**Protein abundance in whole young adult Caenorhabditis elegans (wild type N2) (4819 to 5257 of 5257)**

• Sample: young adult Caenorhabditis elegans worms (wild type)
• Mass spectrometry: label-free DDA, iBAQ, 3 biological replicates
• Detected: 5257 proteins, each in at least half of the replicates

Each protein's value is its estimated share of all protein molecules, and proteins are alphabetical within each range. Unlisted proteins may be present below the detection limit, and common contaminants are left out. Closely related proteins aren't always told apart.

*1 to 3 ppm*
Gene	Protein id	Protein name
abhd-12	Q965S2	Serine aminopeptidase S33 domain-containing protein
abts-4	H2L0C4	Anion exchange protein
acl-11	Q95R12	Phospholipid/glycerol acyltransferase domain-containing protein
acs-21	O16481	Fatty Acid CoA Synthetase family
acs-6	Q23404	Fatty Acid CoA Synthetase family
aman-3	O01574	Alpha-mannosidase
aph-2	Q23316	Nicastrin
ari-1.3	O01963	RBR-type E3 ubiquitin transferase
arid-1	A0A0K3AXH1	AT-rich interactive domain-containing protein arid-1
ark-1	G5EBZ8	Ack-related non-receptor tyrosine kinase
arp-6	Q09443	Actin-like protein C08B11.6
arrd-10	O62274	Arrestin C-terminal-like domain-containing protein
asm-1	Q10916	Sphingomyelin phosphodiesterase 1
athp-2	Q9N5L9	Bromodomain adjacent to zinc finger domain protein 1A
attf-6	Q9XW25	AT hook Transcription Factor family
btf-1	G5EF07	BTAF (TBP-associated factor) homolog
C03H12.1	S6FWQ0	Thioredoxin domain-containing protein
C05D12.3	Q2PJ78	EGF-like domain-containing protein
C06G1.1	H2KYI4	Lipid-binding serum glycoprotein C-terminal domain-containing protein
C16H3.3	Q86MD9	Titin-like
C26E6.12	Q95QU5	OBG-type G domain-containing protein
C34C12.2	Q09495	Fibronectin type-III domain-containing protein
C35E7.5	H2KZ79	Ig-like domain-containing protein
C49C8.5	Q18705	Fibrinogen C-terminal domain-containing protein
C56A3.4	Q18875	RING-type domain-containing protein
catp-7	Q86FP2	Cation-transporting ATPase
ccpp-1	O76373	Cytosolic carboxypeptidase 1
ccz-1	Q9XVL8	Vacuolar fusion protein CCZ1 homolog
ced-9	P41958	Apoptosis regulator ced-9
CELE_F02H6.2	G5EFJ5	DUF4200 domain-containing protein
CELE_F09C8.1	O01300	Triacylglycerol lipase
CELE_F13G3.7	Q5FC59	SLC (SoLute Carrier) homolog
CELE_F13H8.11	Q95QL1	Lipase_GDSL domain-containing protein
CELE_F26F12.3	H2KYE2	IBR domain-containing protein
CELE_F32E10.5	Q19971	Tudor domain-containing protein
CELE_F35A5.1	Q20007	Titin-like
CELE_F42A9.7	Q95ZT8	Major sperm protein
CELE_F43H9.3	Q20377	Poly(A) RNA polymerase mitochondrial-like central palm domain-containing protein
CELE_F46B6.4	Q20446	Hflx-type G domain-containing protein
CELE_F46B6.5	Q7YTV3	LisH domain-containing protein
CELE_F46F11.8	P91308	C2H2-type domain-containing protein
CELE_F47G3.3	Q9GYN8	KIF-binding protein
CELE_F49C12.9	P90879	UBA domain-containing protein
CELE_F53F1.6	Q9XVM8	Protein containing ALS2cr12 (ALS2CR12) signature
CELE_F56D5.3	Q20883	NADH:flavin oxidoreductase/NADH oxidase N-terminal domain-containing protein
CELE_F57F4.1	Q94245	HotDog ACOT-type domain-containing protein
CELE_F59E12.9	O01900	TFIIS central domain-containing protein
CELE_F59F4.3	Q93840	G_PROTEIN_RECEP_F1_2 domain-containing protein
CELE_K12D12.5	G5ED63	RNase H domain-containing protein
CELE_M01E5.3	A5JYZ1	RNase NYN domain-containing protein
CELE_R03H10.7	Q9GYL8	Replication protein A OB domain-containing protein
CELE_R05F9.9	Q21745	MSP domain-containing protein
CELE_R07E4.5	Q21816	VWFA domain-containing protein
CELE_T04F8.7	Q22166	SH3 domain-containing protein
CELE_T04H1.5	Q22178	G patch domain-containing protein 11
CELE_T05A12.3	Q9GYK8	Protein SPT2 homolog
CELE_T05D4.2	O45748	F-box associated domain-containing protein
CELE_T06A1.5	O61929	Glycosyltransferase family 92 protein
CELE_T22F3.2	H2L010	Ubiquitin carboxyl-terminal hydrolase 36
CELE_T25B2.2	H2KZ75	Uncharacterized protein
CELE_T27A10.6	Q22822	Uncharacterized protein
CELE_Y105C5A.8	Q2HQL2	DUF19 domain-containing protein
CELE_Y19D10B.6	Q9N566	Peptidase_M13 domain-containing protein
CELE_Y24F12A.1	N1NTK1	Deoxyribonuclease TATDN2
CELE_Y41E3.1	O62436	Sulfatase domain-containing protein
CELE_Y44A6D.5	Q9XXD8	Branched-chain-amino-acid aminotransferase
CELE_Y54G11A.9	Q9XVZ9	FeS cluster biogenesis domain-containing protein
cept-1	G5EC09	diacylglycerol cholinephosphotransferase
cha-1	P32756	Choline O-acetyltransferase
chd-1	O17909	Chromodomain-helicase-DNA-binding protein 1
cip-2a	A0A0K3AUF2	CIP2A N-terminal domain-containing protein
citk-2	Q21025	Phorbol-ester/DAG-type domain-containing protein
clec-79	Q20528	C-type lectin domain-containing protein
clh-5	G5EGT4	Chloride channel protein
cnnm-2	Q9GYL2	Metal transporter cnnm-2
col-97	O18286	Nematode cuticle collagen N-terminal domain-containing protein
cpb-3	O01835	Cytoplasmic polyadenylation element-binding protein 3
ctf-18	Q21350	AAA+ ATPase domain-containing protein
cup-5	Q8WSP3	Polycystin cation channel PKD1/PKD2 domain-containing protein
cyn-12	Q18445	Peptidyl-prolyl cis-trans isomerase
cyp-33c7	O16673	CYtochrome P450 family
cyp-35b2	O44651	CYtochrome P450 family
cyp-37b1	O17851	Cytochrome P450
dars-2	P90831	Aminoacyl-transfer RNA synthetases class-II family profile domain-containing protein
ddl-2	O18195	WASH complex subunit homolog 1
dhhc-6	G5EFD8	Palmitoyltransferase
dkf-1	Q9XUJ7	Serine/threonine-protein kinase dkf-1
ech-9	A0A061AKU6	Enoyl-CoA Hydratase
edg-1	Q17436	Protein edg-1
egg-2	Q21629	LDL receptor repeat-containing protein egg-2
egg-5/egg-4	O61789	Inactive protein-tyrosine phosphatase egg-5
F13E9.13	Q1NZ26	Uncharacterized protein F13E9.13, mitochondrial
F19C6.2	Q09307	Uncharacterized protein F19C6.2
famp-1	Q688B0	ILEI/PANDER domain-containing protein
fbxa-105	O17054	F-box domain-containing protein
fcd-2	Q9U2H4	FANCD2
fnip-2	H2L0I9	UDENN FNIP1/2-type domain-containing protein
frk-1	Q22146	Fer-related kinase 1
fut-6	G5EEE1	Alpha-(1,3)-fucosyltransferase fut-6
gck-2	Q23290	Mitogen-activated protein kinase kinase kinase kinase
gldi-3	P46012	Germ layers disorganized gldi-3
glo-4	Q5DX34	X-linked retinitis pigmentosa GTPase regulator homolog
gop-1	P46578	Protein CLEC16A homolog
gpcp-1	Q21407	Putative glycerophosphocholine phosphodiesterase GPCPD1 homolog 1
grh-1	G5EDF0	Grainyhead-like protein 1 homolog
grk-1	Q09537	G protein-coupled receptor kinase 1
grk-2	Q09639	G protein-coupled receptor kinase 2
gst-16	Q93698	glutathione transferase
hda-2	Q09440	Putative histone deacetylase 2
hgap-1	Q9BL92	Rap-GAP domain-containing protein
hgap-2	A0A1I6CM80	Ral GTPase-activating protein subunit alpha/beta N-terminal domain-containing protein
hum-2	Q95ZU1	Myosin motor domain-containing protein
irg-1	O16327	Protein irg-1
K07E8.7	O16686	Uncharacterized protein K07E8.7
kcmf-1	P34664	E3 ubiquitin-protein ligase kcmf-1
kin-29	Q21017	Serine/threonine-protein kinase kin-29
klc-1	Q21592	Kinesin light chain
klo-2	Q9TZA0	Glycoside hydrolase family 1 protein
klp-3	P45962	Kinesin-like protein klp-3
klp-4	Q20888	Kinesin-like protein
knl-3	O76406	Kinetochore NuLl
lem-4	H2KZB2	Ankyrin repeat and LEM domain-containing protein 2 homolog
lep-2	Q9N373	E3 ubiquitin-protein ligase makorin
lpd-3	A0A0K3ATS5	Bridge-like lipid transfer protein family member 1 C-terminal domain-containing protein
mab-31	Q9N3E2	Male abnormal protein mab-31
madf-11	H2KYG5	MADF domain-containing protein
magi-1	C1P635	Guanylate kinase
magu-4	S6F5A3	PDZ domain-containing protein
mdt-15	Q21955	Mediator of RNA polymerase II transcription subunit 15
mes-2	O17514	Histone-lysine N-methyltransferase mes-2
met-1	A4LBC3	Histone-lysine N-methyltransferase
mig-15	Q23356	Serine/threonine-protein kinase mig-15
mlck-1	Q23260	Protein kinase domain-containing protein
mlt-7	Q23490	Peroxidase mlt-7
mog-7	G5ECH1	GCF C-terminal domain-containing protein
mrp-2	Q20943	ABC-type glutathione-S-conjugate transporter
nhl-1	Q03601	RING finger protein nhl-1
nhr-1	Q21878	Nuclear hormone receptor family member nhr-1
nhr-34	Q21006	Nuclear hormone receptor family member nhr-34
nhr-86	Q965W2	Nuclear hormone receptor family member nhr-86
nhx-4	G5ECB7	Sodium/hydrogen exchanger
npp-4	Q9XWK3	Nucleoporin p58/p45
nprl-2	W6SBD7	Nitrogen permease regulator 2
nrde-1	Q17968	Dynein regulatory complex subunit 7
ooc-3	Q8I132	Chloride channel CLIC-like protein 1
par-3	U4PBS3	Partitioning defective protein 3
pei-1	Q19838	BTB domain-containing protein
pek-1	Q19192	Eukaryotic translation initiation factor 2-alpha kinase pek-1
pgp-14	G5EG61	P-glycoprotein 14
phac-1	P91855	Phosphatase and actin regulator 2
poml-2	Q966L1	Arylesterase
ppk-3	G5ED98	1-phosphatidylinositol-3-phosphate 5-kinase
pqe-1	Q10124	Putative RNA exonuclease pqe-1
pqn-21	S6F562	C2H2-type domain-containing protein
prx-1	G5ED99	Peroxisomal ATPase PEX1
Q1W0R7	Q1W0R7	
Q4W5H0	Q4W5H0	
Q8IAA6	Q8IAA6	Non-specific protein-tyrosine kinase
Q9XUY4	Q9XUY4	Carboxylic ester hydrolase
rnp-1	Q10667	RNA-binding protein rnp-1
sac-2	Q9U330	SAC domain-containing protein
sago-2	A0A0U1RML6	Piwi domain-containing protein
samp-1	Q22747	Transmembrane protein 201 homolog
sax-2	Q5DX48	MOR2-PAG1_N domain-containing protein
sax-3	G5EBF1	Protein sax-3
set-10	Q9XV44	MYND-type domain-containing protein
set-14	Q09415	SET domain-containing protein 14
slc-17.4	Q8I4F6	Major facilitator superfamily (MFS) profile domain-containing protein
sma-9	Q7JM44	Transcription factor sma-9
snt-4	P91493	C2 domain-containing protein
snx-17	Q19532	Sorting nexin-17 homolog
spe-39	Q23288	Spermatogenesis-defective protein 39
spin-4	Q9NEW5	
sta-2	Q20977	Signal transducer and activator of transcription b
taf-6.1	A0A0S4XRY0	TAF6 C-terminal HEAT repeat domain-containing protein
tag-124	Q09524	Probable tRNA pseudouridine synthase tag-124
tbc-1	Q93534	TBC1 domain family member 23
tbc-10	O44873	Rab-GAP TBC domain-containing protein
tbc-17	Q9U2D8	Rab-GAP TBC domain-containing protein
tbcd-1	Q19493	Tubulin-specific chaperone D
tdc-1	Q95ZS2	Tyrosine decarboxylase
tes-1	Q17525	TEStin (Human testis-derived transcript) homolog
tftc-1	U4PBT1	GTF3C1 extended winged-helix domain-containing protein
ttyh-1	Q20332	Protein tweety homolog 1
twk-8	Q7JM20	Potassium channel domain-containing protein
ubc-19	Q9U1U4	UBC core domain-containing protein
ugt-48	Q18081	Putative UDP-glucuronosyltransferase ugt-48
unc-104	P23678	Kinesin-like protein unc-104
unk-1	L8E6Y3	C3H1-type domain-containing protein
vps-11	Q09600	Vacuolar protein sorting-associated protein 11 homolog
vps-39	Q1ZXS5	Vacuolar protein sorting-associated protein 39 homolog
vps-53	P34561	Vacuolar protein sorting-associated protein 53 homolog
zfp-1	P34447	Zinc finger protein zfp-1
zfyv-19	Q21938	FYVE-type domain-containing protein
ZK1058.3	Q27536	Probable galactose-1-phosphate uridylyltransferase

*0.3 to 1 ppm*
Gene	Accession	Protein
afd-1	M1ZJY5	PDZ domain-containing protein
amx-1	Q21988	Lysine-specific histone demethylase 1B homolog
arrd-7	Q9XXI4	Arrestin C-terminal-like domain-containing protein
atg-16.2	Q09406	Autophagic-related protein 16.2
athp-1	Q18605	PHD-type domain-containing protein
B0001.3	A0A061ACH8	DUF4210 domain-containing protein
B0281.3	O16614	RING-type domain-containing protein
B0303.11	P34261	Solute carrier family 12 protein B0303.11
B0393.5	Q17494	Nidogen
C05C10.2	Q09449	Uncharacterized ATP-dependent helicase C05C10.2
C09D4.4	O01731	DUF676 domain-containing protein
C09E7.7	Q9N5Y7	RING-type domain-containing protein
C15C6.3	Q9XVT2	YTH domain-containing protein
C25G6.3	Q18176	AMP-dependent synthetase/ligase domain-containing protein
C26G2.2	A0A1N7SYU2	Hyphal_reg_CWP domain-containing protein
C27D8.2	Q93289	BACK domain-containing protein
C31E10.5	Q93309	CCDC93 N-terminal domain-containing protein
C33F10.4	A8WFK3	Alpha_adaptinC2 domain-containing protein
C34F6.10	G5EF49	Fibronectin type-III domain-containing protein
C47E12.2	Q18683	ADP/ATP translocase
C49A9.4	O44152	Cadherin domain-containing protein
C50F4.12	Q18746	Transcription termination factor 3, mitochondrial
catp-5	Q21286	Cation-transporting ATPase catp-5
ccep-97	O16366	Dynein axonemal light chain 1
ccm-2	Q9TXI9	CCM (Cerebral Cavernous Malformation) gene homolog
cec-10	Q9N4L7	Chromo domain-containing protein
CELE_F02E8.4	Q19122	Non-specific serine/threonine protein kinase
CELE_F10C2.5	P90830	alpha-1,2-Mannosidase
CELE_F11D5.1	Q27GT9	PH domain-containing protein
CELE_F13B6.2	O44482	CUB_2 domain-containing protein
CELE_F16B12.6	Q93520	AAA domain-containing protein
CELE_F20G2.1	Q93544	DeHydrogenases, Short chain
CELE_F21F3.2	P91267	Protein kinase domain-containing protein
CELE_F26G1.1	Q19833	VPS35 endosomal protein sorting factor-like
CELE_F28C1.1	Q19854	Suppressor of white apricot N-terminal domain-containing protein
CELE_F33E11.3	O61853	Protein phosphatase 1 regulatory subunit 21 N-terminal domain-containing protein
CELE_F34D10.4	Q19994	C2H2-type domain-containing protein
CELE_F43B10.1	A0A1N7SYW5	EF-hand domain-containing protein
CELE_F43H9.4	Q95ZT6	Glycine N-acyltransferase-like protein
CELE_F44A2.5	Q8MQ52	MIF4G domain-containing protein
CELE_F49B2.6	G5EGH4	Aminopeptidase
CELE_F53B3.3	Q20712	CLASP_N domain-containing protein
CELE_F53C11.5	Q1HAZ8	Zf-C3H1 domain-containing protein
CELE_F57C9.4	H2KYD3	C2H2-type domain-containing protein
CELE_H03E18.1	Q94248	Apple domain-containing protein
CELE_H20E11.3	H2KYG0	CUB-like domain-containing protein
CELE_H41C03.1	O76636	CRAL-TRIO domain-containing protein
CELE_K03H1.13	F5GU77	Fucose pyrophosphorylase domain-containing protein
CELE_K09C4.5	Q21381	Major facilitator superfamily (MFS) profile domain-containing protein
CELE_M116.5	Q965L0	Calponin homology domain-containing protein
CELE_R07E3.6	Q21811	Prion-like-(Q/N-rich)-domain-bearing protein
CELE_R13H9.6	Q966G1	Protein kinase domain-containing protein
CELE_T02E1.2	O02293	Fungal_trans domain-containing protein
CELE_T05E12.6	O45754	CUB-like domain-containing protein
CELE_W03F11.4	O01777	Protein-tyrosine-phosphatase
CELE_W05H9.2	Q23178	Dynein heavy chain 7, axonemal
CELE_Y106G6H.14	Q9U2Z5	Osteoclast-stimulating factor 1
CELE_Y110A7A.15	H2KZ41	Similarity
CELE_Y34D9A.3	V6CKN5	TPR_REGION domain-containing protein
CELE_Y39E4B.5	Q9U2K5	Major facilitator superfamily (MFS) profile domain-containing protein
CELE_Y39G10AR.11	Q95XR6	TPR_MLP1_2 domain-containing protein
CELE_Y53F4B.9	Q9NAC1	AAA+ ATPase domain-containing protein
CELE_Y54G11A.4	Q9XW02	Tetratricopeptide repeat protein 38
CELE_Y57A10A.31	Q9NA71	RING-type domain-containing protein
CELE_Y70C5C.1	G5ED87	Insulin-degrading enzyme
CELE_Y75B8A.8	Q9XW73	ARC105/Med15 mediator subunit C-terminal domain-containing protein
CELE_Y7A9A.1	O18256	Gamma-glutamyltranspeptidase 1
CELE_Y9C12A.1	Q9N4P4	Tumor protein p53-inducible protein 11
CELE_ZC506.1	Q09641	alpha-1,2-Mannosidase
CELE_ZK287.1	J7S127	CRC domain-containing protein
CELE_ZK973.1	Q9N4L5	S1 motif domain-containing protein
cert-1	Q93569	Ceramide transfer protein
cest-31	Q23009	Carboxylic ester hydrolase
cest-34	Q23010	Carboxylic ester hydrolase
chil-24	Q9TZF2	GH18 domain-containing protein
cir-1	G5EBE3	CBF1-interacting co-repressor CIR N-terminal domain-containing protein
clec-70	Q9N3X0	C-type lectin domain-containing protein
clp-2	Q22143	Calpain catalytic domain-containing protein
cls-3	Q03609	Protein CLASP-3
ctn-1	G8JYB2	Alpha-catulin
cubn-1	Q20911	Cubilin homolog
daf-3	Q95QI7	Smad protein daf-3
dapk-1	O44997	Death-associated protein kinase dapk-1
ddx-35	Q9BKQ8	Probable ATP-dependent RNA helicase DHX35 homolog
dec-7	P34501	Defecation cycle abnormal dec-7
dpy-19	P34413	C-mannosyltransferase dpy-19
dpy-27	P48996	Chromosome condensation protein dpy-27
dpy-31	P98060	Zinc metalloproteinase dpy-31
ebax-1	Q21875	SWIM-type domain-containing protein
ect-2	Q22590	Protein ECT2
egg-3	Q20402	Protein tyrosine phosphatase-like protein egg-3
elks-1	O44490	ELKS/RAB6-interacting/CAST family member 2
epg-5	Q18892	Ectopic P granules protein 5
etr-1	A8DYS0	RRM domain-containing protein
F17E5.2	Q19529	Probable calcium-binding mitochondrial carrier F17E5.2
frm-2	Q9GP93	Moesin/ezrin/radixin homolog 1
fubl-4	P91393	K Homology domain-containing protein
gcn-2	D0Z5N4	Eukaryotic translation initiation factor 2-alpha kinase gcn-2
gcy-6	N1NVB7	Receptor-type guanylate cyclase gcy-6
gei-8	P34333	Nuclear receptor corepressor 1
gld-3	Q95ZK7	Defective in germ line development protein 3
glh-3	O01836	ATP-dependent RNA helicase glh-3
gly-11	Q7K755	Putative polypeptide N-acetylgalactosaminyltransferase 11
gly-13	Q11068	Putative alpha-1,3-mannosyl-glycoprotein 2-beta-N-acetylglucosaminyltransferase
grd-6	Q22551	Ground-like domain-containing protein
gtl-1	G5ECM4	GTL-1
hpk-1	Q8MQ70	Homeodomain-interacting protein kinase 1
hpo-28	Q10956	Major sperm protein
hsf-1	G5EFT5	Heat shock transcription factor hsf-1
htp-3	O01820	HORMA domain-containing protein
hum-6	P91443	Unconventional myosin heavy chain 6
irg-5	O02357	CUB-like domain-containing protein
lgl-1	G5EEI1	LGL-1
lig-4	Q95YE6	DNA ligase IV
lonp-2	Q9XW87	Lon protease homolog 2, peroxisomal
mans-4	D3YT22	alpha-1,2-Mannosidase
mars-2	B3KYC0	Methionine--tRNA ligase, mitochondrial
math-24	O17190	MATH domain-containing protein
mec-6	O01811	Mechanosensory abnormality protein 6
mex-1	G5ECB9	C3H1-type domain-containing protein
mex-5	Q9XUB2	Zinc finger protein mex-5
mex-6	Q09436	Zinc finger protein mex-6
micu-1	Q95PZ2	Calcium uptake protein 1 homolog, mitochondrial
mig-23	Q21815	Nucleoside-diphosphatase mig-23
mig-5	Q22227	Segment polarity protein dishevelled homolog mig-5
mpz-1	G5EC95	PDZ domain-containing protein
mtcu-2	Q20680	Protein MTO1 homolog, mitochondrial
mtk-1	O01837	Protein kinase domain-containing protein
mtm-9	Q965W9	Myotubularin-related protein 9
mua-3	P34576	Transmembrane cell adhesion receptor mua-3
mus-101	Q20129	BRCT domain-containing protein
nhr-88	H2KZA1	Nuclear hormone receptor E75
nprl-3	Q20069	GATOR complex protein NPRL3
nrde-4	Q9BI64	ANK_REP_REGION domain-containing protein
nurf-1	Q6BER5	Nucleosome-remodeling factor subunit NURF301-like
nxf-2	Q9XVS8	Nuclear RNA export factor 2
orc-1	Q9XX17	Origin recognition complex subunit 1
pdzd-8	X5LQ14	PDZ Domain containing
pgl-2	P34266	P granule abnormality protein 2
pifk-1	Q20077	Phosphatidylinositol 4-kinase beta
plc-3	Q22070	1-phosphatidylinositol 4,5-bisphosphate phosphodiesterase gamma plc-3
pqn-20	O01505	Prion-like-(Q/N-rich)-domain-bearing protein
ptb-1	Q18999	Putative RNA-binding protein PTB-1a
ptp-3	Q9BMN8	Tyrosine-protein phosphatase Lar-like
ptr-14	Q21883	SSD domain-containing protein
ptr-4	Q95YD0	SSD domain-containing protein
puf-8	Q09487	PUM-HD domain-containing protein
pxn-2	G5EG78	Peroxidasin homolog pxn-2
R05D3.12	P34534	Putative DNA topoisomerase 2, mitochondrial
rad-54.l2	Q18241	Helicase ARIP4
rbm-17	Q20966	Splicing factor 45
rict-1	G5EFK2	RICTOR_N domain-containing protein
rig-4	Q9N3X8	Protein sidekick homolog
rike-1	O17698	RING-type domain-containing protein
rrf-1	G3MU40	RNA-directed RNA polymerase
rsf-1	Q22744	Ras association domain-containing protein 1 homolog
rskn-1	Q21734	Putative ribosomal protein S6 kinase alpha-1
sap-140	Q95YF1	U2 snRNP-associated SURP motif-containing protein
sas-7	G5EBL8	Spindle assembly abnormal protein 7
sbp-1	Q9XX00	Sterol regulatory element binding protein sbp-1
scly-1	Q19434	Selenocysteine lyase
scp-1	Q18968	Sterol regulatory element-binding protein cleavage-activating protein
set-16	G5EGI1	Histone-lysine N-methyltransferase
set-9	O44498	Histone-lysine N-methyltransferase set-9
sinh-1	Q9NA80	Stress-activated map kinase-interacting protein 1 homolog
slc-9b.1	Q20273	Cation/H+ exchanger transmembrane domain-containing protein
sma-5	G5EBT1	Mitogen-activated protein kinase sma-5
smc-6	G5EG17	Structural maintenance of chromosomes protein 6 homolog smc-6
smcr-8	Q09346	Guanine nucleotide exchange protein smcr-8
smg-1	O01510	Serine/threonine-protein kinase smg-1
smg-7	G5EF47	DNA/RNA-binding domain-containing protein
smp-1	Q17330	Semaphorin-1A
sop-2	Q965H3	Polycomb protein sop-2
sor-1	P34619	Sop-2-related protein 1
sos-1	Q9N5D3	Son of sevenless homolog
stn-2	Q5WRR6	PDZ domain-containing protein
sup-17	G5EFD9	Disintegrin and metalloproteinase domain-containing protein 10 homolog
sups-1	Q19748	SUppressor of Pkc-3 (Pkc-3) Sterility
sur-2	Q10669	Mediator of RNA polymerase II transcription subunit 23
syp-6	O44741	Protein MRVI1
taf-1	G5EGM3	Transcription initiation factor TFIID subunit 1
taf-2	Q9TYN3	Transcription initiation factor TFIID subunit 2
tag-65	G5ED97	CID domain-containing protein
tag-76	P34681	Putative protein tag-76
tat-2	U4PEQ6	Phospholipid-transporting ATPase
tbc-11	H2KZZ6	Rab GTPase-activating protein tbc-11
tdpo-1	Q9TXV7	Probable tyrosyl-DNA phosphodiesterase
toe-2	H2KZH5	Target of ERK kinase mpk-1
tre-2	V6CKD9	Trehalase
trpp-10	B1V899	Trafficking protein particle complex subunit 10
tyr-2	Q9XUS8	ShKT domain-containing protein
ugt-28	P91038	glucuronosyltransferase
ugt-65	Q19222	UDP-glucuronosyltransferase
ugt-7	O16243	glucuronosyltransferase
usp-33	Q93875	Ubiquitin carboxyl-terminal hydrolase
viln-1	P91041	HP domain-containing protein
vps-13d	A0A2K5ATR9	Ricin B-type lectin domain-containing protein
vps-51	O01839	Vacuolar protein sorting-associated protein 51 homolog
vps-52	G5EFV8	Vacuolar protein sorting-associated protein 52 homolog
vps-72	Q93230	Vacuolar protein sorting-associated protein 72 homolog
wdfy-3	G5EFJ7	WD repeat and FYVE domain-containing protein 3
wshc-4	Q9NA99	HEPN_LA2681 domain-containing protein
wshc-5	O01858	WASH complex subunit strumpellin
xnp-1	Q9U7E0	Transcriptional regulator ATRX homolog
xpf-1	G5EBZ1	DNA repair endonuclease XPF
yju-2	Q20124	Splicing factor YJU2
zfp-3	O02174	C3H1-type domain-containing protein
ZK1098.3	P34603	Uncharacterized protein ZK1098.3

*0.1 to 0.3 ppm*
Gene name	Protein id	Name
age-1	Q94125	Phosphatidylinositol 3-kinase age-1
CELE_F54B3.1	A5Z2S3	Protein SZT2
CELE_R10H10.7	Q19378	Non-specific serine/threonine protein kinase
CELE_T11G6.5	G5EDY1	SET domain-containing protein
CELE_T12G3.2	A0A061AEA3	CULLIN_2 domain-containing protein
CELE_W03F9.4	A0A0K3ASC9	Choline/carnitine acyltransferase domain-containing protein
CELE_Y106G6D.5	A0A0K2WN06	Helicase ATP-binding domain-containing protein
CELE_Y113G7C.1	Q9XWA6	Protein-tyrosine-phosphatase
cest-10	Q18573	Carboxylesterase type B domain-containing protein
chs-1	G5ECD6	Chitin synthase chs-1
clec-78	Q20531	C-type LECtin
ctbp-1	Q20595	C-terminal-binding protein 1
depd-5	G5EBK0	DEP domain-containing protein
dkf-2	O45818	Serine/threonine-protein kinase dkf-2
dnj-28	Q9N3E0	J domain-containing protein
dog-1	O62217	Helicase ATP-binding domain-containing protein
dpy-22	Q20497	Mediator of RNA polymerase II transcription subunit 12
eri-7	O01976	Enhanced RNAI (RNA interference)
fnci-1	Q7Z151	FANCI helical domain-containing protein
inft-2	Q19479	FH2 domain-containing protein
lin-2	P54936	Protein lin-2
lrk-1	Q9TZM3	Leucine-rich repeat serine/threonine-protein kinase 1
mtm-10	V6CJW9	Myotubularin phosphatase domain-containing protein
picd-1	A0A0K3AS47	Pry-1 Interacting and CABIN1 Domain containing
plc-1	G5EFI8	1-phosphatidylinositol 4,5-bisphosphate phosphodiesterase epsilon-1
rad-54.l	G5EEN6	DNA repair and recombination protein RAD54-like
sdc-1	P24349	Zinc finger protein sdc-1
smgl-2	U4PRA5	ATP-dependent RNA helicase DHX34
smrc-1	Q8MNV7	SWI/SNF-related matrix-associated actin-dependent regulator of chromatin subfamily A-like protein 1 homolog
sop-3	Q9N4G4	Mediator of RNA polymerase II transcription subunit 1.1
syp-2	O76388	Biogenesis of lysosome-related organelles complex 1 subunit 1
tol-1	Q9N5Z3	TIR domain-containing protein
wdr-62	Q8WSM1	WD_REPEATS_REGION domain-containing protein

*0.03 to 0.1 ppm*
Gene	Protein id	Name
CELE_F46H5.4	Q20487	C2 DOCK-type domain-containing protein
CELE_Y32H12A.8	Q9N533	WDR59/RTC1-like RING zinc finger domain-containing protein
znfx-1	E9P860	NFX1-type zinc finger-containing protein 1 homolog